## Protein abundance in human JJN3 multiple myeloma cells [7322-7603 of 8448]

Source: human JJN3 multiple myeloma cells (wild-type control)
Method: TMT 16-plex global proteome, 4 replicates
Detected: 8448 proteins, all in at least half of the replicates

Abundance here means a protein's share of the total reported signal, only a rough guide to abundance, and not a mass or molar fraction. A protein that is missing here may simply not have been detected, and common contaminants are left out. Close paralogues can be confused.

TTC7B: 10 ppm; FEM1A: 10 ppm; TIMP1: 10 ppm; AP1S2: 10 ppm; ALKBH6: 10 ppm; GLMP: 10 ppm; MON1A: 10 ppm; RHBDD2: 10 ppm; NUDT11/NUDT10: 10 ppm; ARSB: 10 ppm; CAMKMT: 10 ppm; DTX3: 10 ppm; CHPT1: 10 ppm; ITGA6: 10 ppm; AMOTL1: 10 ppm; CHN1: 10 ppm; LIPT1: 10 ppm; SAT2: 10 ppm; ANKH: 10 ppm; PIMREG: 10 ppm; R3HDM2: 10 ppm; PCGF1: 10 ppm; ADCY9: 10 ppm; ZNF827: 10 ppm; TSPAN33: 10 ppm; EYA1: 10 ppm.
ZNF518B: 10 ppm; CTSF: 10 ppm; REPS2: 10 ppm; TMEM9B: 10 ppm; RAB11FIP2: 10 ppm; TMEM59: 10 ppm; RABL2B/RABL2A: 10 ppm; APPBP2: 10 ppm; HS6ST1: 10 ppm; TUSC2: 10 ppm; GBP1: 10 ppm; CCDC69: 10 ppm; DHRSX: 10 ppm; APOBEC3D: 10 ppm; MED31: 10 ppm; ADCK1: 10 ppm; FANCB: 10 ppm; SLC35F6: 10 ppm; SLC7A11: 10 ppm; CTNNAL1: 10 ppm; LIAT1: 10 ppm; DIABLO: 10 ppm; SMPDL3A: 9.9 ppm; CGRRF1: 9.9 ppm; ALG12: 9.9 ppm; NAV1: 9.9 ppm.
DDN: 9.9 ppm; AXIN1: 9.9 ppm; PCSK1N: 9.9 ppm; ITPKC: 9.9 ppm; ATP1B1: 9.9 ppm; PRXL2B: 9.9 ppm; ZFP1: 9.9 ppm; BTG1: 9.9 ppm; TLE5: 9.9 ppm; IDNK: 9.9 ppm; CCND2: 9.9 ppm; TMEM160: 9.9 ppm; PTPRE: 9.8 ppm; ATP1A3: 9.8 ppm; SFT2D3: 9.8 ppm; MAP9: 9.8 ppm; APH1A: 9.8 ppm; SNRPD1: 9.8 ppm; NUDT6: 9.8 ppm; SH3PXD2B: 9.8 ppm; NFE2L1: 9.8 ppm; DES: 9.8 ppm; UBOX5: 9.8 ppm; LINS1: 9.8 ppm; ATXN7L3: 9.8 ppm; HPS1: 9.8 ppm.
WDR25: 9.8 ppm; OAS3: 9.7 ppm; PDSS1: 9.7 ppm; ZDHHC2: 9.7 ppm; ZNHIT1: 9.7 ppm; SEMA3C: 9.7 ppm; METTL2A: 9.7 ppm; SCD5: 9.7 ppm; ARL6IP6: 9.7 ppm; ZNF136: 9.7 ppm; AKR1D1: 9.7 ppm; HBP1: 9.7 ppm; RPL39P5/RPL39: 9.6 ppm; SNCA/SNCB: 9.6 ppm; C15orf61: 9.6 ppm; GZF1: 9.6 ppm; KIF18A: 9.6 ppm; EEPD1: 9.6 ppm; ASB2: 9.6 ppm; ANGEL2: 9.6 ppm; PACS2: 9.6 ppm; B3GNT2: 9.6 ppm; TNFRSF18: 9.6 ppm; GMPR: 9.6 ppm; GARRE1: 9.5 ppm; TUFT1: 9.5 ppm.
CLIP2: 9.5 ppm; TMEM41B: 9.5 ppm; NMNAT3: 9.5 ppm; WDR73: 9.5 ppm; NDRG2: 9.5 ppm; TMEM184C: 9.5 ppm; COL4A4: 9.5 ppm; SCMH1: 9.5 ppm; METTL25B: 9.5 ppm; SLC25A17: 9.5 ppm; CEP162: 9.5 ppm; CPTP: 9.5 ppm; NDOR1: 9.5 ppm; FAM53B: 9.5 ppm; PLA2G12A: 9.5 ppm; RGS16: 9.5 ppm; XBP1: 9.5 ppm; ZNF791: 9.5 ppm; BTBD10: 9.5 ppm; FRRS1: 9.4 ppm; SLC25A4: 9.4 ppm; RNPEPL1: 9.4 ppm; SIAH1: 9.4 ppm; IFT25: 9.4 ppm; CERS4: 9.4 ppm; P2RX1: 9.4 ppm.
LIAS: 9.4 ppm; SEMA4D: 9.4 ppm; CEPT1: 9.4 ppm; IFT81: 9.4 ppm; RAD1: 9.4 ppm; USP31: 9.4 ppm; NOTCH3: 9.4 ppm; R3HDM4: 9.4 ppm; SLC35A3: 9.4 ppm; E4F1: 9.4 ppm; PLPPR2: 9.3 ppm; ACAP3: 9.3 ppm; SETD9: 9.3 ppm; PPP1R37: 9.3 ppm; PIK3IP1: 9.3 ppm; MAP3K3: 9.3 ppm; ZNF703: 9.3 ppm; TREX1: 9.3 ppm; TMEM9: 9.3 ppm; DPM3: 9.2 ppm; ZNF490: 9.2 ppm; TDG: 9.2 ppm; SMPDL3B: 9.2 ppm; BCLAF3: 9.2 ppm; SPRY1: 9.2 ppm; ZNF219: 9.2 ppm.
GPN2: 9.2 ppm; FOXA3/FOXA1: 9.2 ppm; FBXO21: 9.2 ppm; BCL3: 9.2 ppm; GORASP1: 9.2 ppm; SPATA2: 9.2 ppm; CRIPT: 9.2 ppm; CLK1: 9.2 ppm; MEGF8: 9.2 ppm; NUDT15: 9.1 ppm; SNRNP35: 9.1 ppm; KLHDC3: 9.1 ppm; ZNF557: 9.1 ppm; POLH: 9.1 ppm; ACOT13: 9.1 ppm; KLHL13/KLHL9: 9.1 ppm; DOP1B: 9.1 ppm; NUDT3: 9.1 ppm; POMGNT2: 9 ppm; FBXO2: 9 ppm; FAM117B: 9 ppm; MFSD11: 9 ppm; ZNF358: 9 ppm; PPP1R13B: 9 ppm; ANKRD49: 9 ppm; RHBDD3: 9 ppm.
FITM2: 9 ppm; CNIH1: 9 ppm; DISC1: 8.9 ppm; SIX5: 8.9 ppm; THBS3: 8.9 ppm; SLC26A2: 8.9 ppm; MINDY4: 8.9 ppm; TMEM39A: 8.9 ppm; CPNE2: 8.9 ppm; FANCG: 8.8 ppm; DGAT1: 8.8 ppm; KHK: 8.8 ppm; GNG10: 8.8 ppm; SIDT1: 8.8 ppm; CD151: 8.8 ppm; TMEM14C: 8.8 ppm; ASB1: 8.7 ppm; DHRS13: 8.7 ppm; BTRC: 8.7 ppm; ABLIM1: 8.7 ppm; CCDC138: 8.7 ppm; PARL: 8.7 ppm; TGFBR2: 8.7 ppm; AP4M1: 8.7 ppm; NFIA: 8.7 ppm; CASTOR2: 8.7 ppm.
SEL1L3: 8.7 ppm; RXRA: 8.7 ppm; JMJD8: 8.7 ppm; LMBR1: 8.7 ppm; LRRC14B: 8.6 ppm; FAM89B: 8.6 ppm; INPP5A: 8.6 ppm; EFR3B: 8.6 ppm; MRPL14: 8.6 ppm; SLITRK5: 8.6 ppm; PHYH: 8.6 ppm; LYRM4: 8.6 ppm; CRY1: 8.6 ppm; NRBP2: 8.6 ppm; DNAJB9: 8.6 ppm; ACYP2: 8.5 ppm; SERPINB8: 8.5 ppm; TMEM259: 8.5 ppm; FASTK: 8.5 ppm; HDAC10: 8.5 ppm; CFAP100: 8.5 ppm; TRDMT1: 8.5 ppm; RHOH: 8.5 ppm; TXNDC16: 8.5 ppm; TMEM175: 8.5 ppm; IGFBP7: 8.5 ppm.
TLR9: 8.5 ppm; HPS4: 8.4 ppm; CLEC11A: 8.4 ppm; OASL: 8.4 ppm; SERAC1: 8.4 ppm; NCKAP1L: 8.4 ppm; MED21: 8.4 ppm; SUFU: 8.4 ppm; TBPL1: 8.4 ppm; EFNB1: 8.4 ppm; XK: 8.4 ppm; BANK1: 8.4 ppm; OCC1: 8.4 ppm; GPAM: 8.4 ppm; SYPL1: 8.4 ppm; CBFA2T2: 8.4 ppm; AHNAK2: 8.4 ppm; GNB2L1: 8.3 ppm; SLC1A3: 8.3 ppm; CYBC1: 8.3 ppm; FBXO45: 8.3 ppm; CIAO2B: 8.3 ppm; C1D: 8.3 ppm; PLEKHO1: 8.3 ppm; MSRB2: 8.3 ppm; ZNF567: 8.3 ppm.
MIER3: 8.3 ppm; ATP23: 8.3 ppm; INSIG1: 8.2 ppm; TRAPPC6A: 8.2 ppm; LAMC1: 8.2 ppm; NFKBIA: 8.2 ppm; PRELID1: 8.2 ppm; PGK2: 8.2 ppm; PRKAR1B: 8.2 ppm; CTSH: 8.2 ppm; FOXJ3: 8.2 ppm; FAM185A: 8.2 ppm; C1orf198: 8.2 ppm; CCDC71L: 8.1 ppm; C14orf119: 8.1 ppm; TTC12: 8.1 ppm; CHMP1B: 8.1 ppm; PLPP1: 8.1 ppm; NIBAN2: 8.1 ppm; PLCL1: 8.1 ppm; KLHDC10: 8 ppm; ZNF529/WDR75: 8 ppm.